High-fat versus control diet: lipid changes in mouse dorsal root ganglia at 16 weeks

Male C57BL/6 mice ate a 60% fat diet or a 10% fat control diet from 5 weeks of age, and their dorsal root ganglia were collected at 16 weeks. Long-term high-fat feeding causes obesity and insulin resistance and is used to model prediabetic peripheral neuropathy. Lipids were measured by reversed-phase LC-MS in positive-ion mode.

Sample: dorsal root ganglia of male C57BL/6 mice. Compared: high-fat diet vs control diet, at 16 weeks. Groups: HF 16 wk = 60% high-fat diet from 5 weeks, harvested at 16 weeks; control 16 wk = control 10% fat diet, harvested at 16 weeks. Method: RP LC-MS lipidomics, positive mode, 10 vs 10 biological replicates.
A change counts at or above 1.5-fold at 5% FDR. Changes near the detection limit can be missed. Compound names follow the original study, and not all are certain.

Of 388 compounds compared, 60 were higher and 21 lower in “HF 16 wk” than in “control 16 wk”.

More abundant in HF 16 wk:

| molecule | fold change | consistent replicates |
| --- | --- | --- |
| TG 54:5 | 7.7x | 10/10 |
| TG 54:7 | 7.6x | 10/10 |
| TG 54:6 | 7.5x | 10/10 |
| TG 58:9 | 7x | 10/10 |
| TG 53:4 | 6.8x | 10/10 |
| TG 56:9 | 6.7x | 10/10 |
| TG 56:8 | 6.2x | 10/10 |
| DG 35:3 | 5.8x | 10/10 |
| TG 52:5 | 5.7x | 10/10 |
| TG 56:5 | 5.1x | 10/10 |
| TG 52:7 | 5.1x | 10/10 |
| TG 55:6 | 5x | 10/10 |
| TG 53:2 | 4.9x | 10/10 |
| TG 53:3 | 4.9x | 10/10 |
| TG 52:6 | 4.6x | 10/10 |
| TG 54:4 | 4.5x | 10/10 |
| TG 54:2 | 4.5x | 10/10 |
| TG 56:7 | 4.4x | 10/10 |
| TG 51:4 | 4.4x | 10/10 |
| TG 54:1 | 4.2x | 10/10 |
| TG 51:5 | 4.2x | 10/10 |
| TG 50:5 | 4.1x | 10/10 |
| TG 51:1 | 3.9x | 10/10 |
| TG 56:6 | 3.9x | 10/10 |
| TG 56:4 | 3.8x | 10/10 |
| TG 62:14 | 3.8x | 9/10 |
| TG 54:3 | 3.6x | 10/10 |
| TG 58:10 | 3.6x | 10/10 |
| TG 53:1 | 3.5x | 10/10 |
| TG 53:5 | 3.4x | 10/10 |
| TG 56:10 | 3.3x | 10/10 |
| TG 58:7 | 3.3x | 10/10 |
| TG 51:3 | 3.3x | 10/10 |
| TG 52:4 | 3.2x | 10/10 |
| TG 55:2 | 3.2x | 9/10 |
| TG 50:4 | 3.2x | 10/10 |
| TG 54:8 | 3x | 10/10 |
| TG 51:2 | 3x | 10/10 |
| TG 58:8 | 3x | 10/10 |
| TG 56:3 | 2.9x | 10/10 |
| TG 53:0 | 2.9x | 10/10 |
| TG 53:6 | 2.9x | 10/10 |
| TG 52:1 | 2.8x | 10/10 |
| DG 36:5 | 2.7x | 10/10 |
| TG 58:6 | 2.6x | 10/10 |
| TG 58:4 | 2.6x | 10/10 |
| TG 52:3 | 2.6x | 10/10 |
| TG 56:2 | 2.5x | 10/10 |
| TG 58:5 | 2.5x | 10/10 |
| PC 37:4 or PE 40:4 | 2.5x | 10/10 |
| PC 42:7 | 2.1x | 10/10 |
| DG 36:4 | 2x | 8/10 |
| DG 36:3 | 2x | 10/10 |
| TG 58:12 | 1.9x | 10/10 |
| TG 60:8 | 1.9x | 9/10 |
| TG 50:1 | 1.8x | 10/10 |
| LPC 18:3 | 1.7x | 7/10 |
| TG 57:7 | 1.7x | 9/10 |
| SM 41:2 | 1.7x | 8/10 |
| TG 50:2 | 1.6x | 10/10 |

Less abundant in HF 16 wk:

| compound | fold change | consistent replicates |
| --- | --- | --- |
| CE 22:5 | 4.6x | 10/10 |
| LPC 16:1 | 2.3x | 10/10 |
| CE 22:6 | 2.3x | 10/10 |
| DG 30:1 | 2.2x | 10/10 |
| DG 40:1 | 2.1x | 9/10 |
| DG 44:1 | 2.1x | 10/10 |
| SM 30:0 | 2x | 10/10 |
| PE 33:1 | 1.9x | 10/10 |
| LPC P-18:0 | 1.8x | 9/10 |
| LPC 22:6 | 1.8x | 9/10 |
| PE 23:1 | 1.8x | 9/10 |
| PE 17:1 | 1.6x | 10/10 |
| TG 40:0 | 1.6x | 10/10 |
| DG 38:1 | 1.6x | 9/10 |
| DG 38:3 | 1.6x | 10/10 |
| LPC 14:0 | 1.6x | 9/10 |
| PE P-40:1 | 1.6x | 9/10 |
| LPC 18:1 | 1.6x | 10/10 |
| LPE 16:1 | 1.5x | 10/10 |
| PE P-36:2 | 1.5x | 10/10 |
| PE 18:1 | 1.5x | 9/10 |

Triglycerides dominate the increases, many of them polyunsaturated (TG 54:5, 54:7 and 54:6 are each about 7.5-fold higher). Cholesteryl esters CE 22:5 and CE 22:6 and several lysophosphatidylcholines are lower. Adipocytes or blood lipoproteins carried along in dissection could contribute to the triglyceride rise.